# Pseudomonas aeruginosa Transcriptional regulator SutA RNAP-binding domain-containing protein (PA14_49990)

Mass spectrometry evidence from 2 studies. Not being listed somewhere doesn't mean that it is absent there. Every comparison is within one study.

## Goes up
transition to carbon starvation (immediately after switch) vs 48 h nitrogen starvation [Pseudomonas aeruginosa UCBPP-PA14 cells in MOPS minimal medium]: 3.5x (n=4)
nutrient-replete growth vs 48 h nitrogen starvation [Pseudomonas aeruginosa UCBPP-PA14 cells in MOPS minimal medium]: 6.7x (n=4)

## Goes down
3 h vs 1 h of growth [Pseudomonas aeruginosa PA14 liquid cultures]: 2.8x (n=4)
6 h vs 1 h of growth [Pseudomonas aeruginosa PA14 liquid cultures]: 6.1x (n=4)
10 h vs 1 h of growth [Pseudomonas aeruginosa PA14 liquid cultures]: 4.4x (n=4)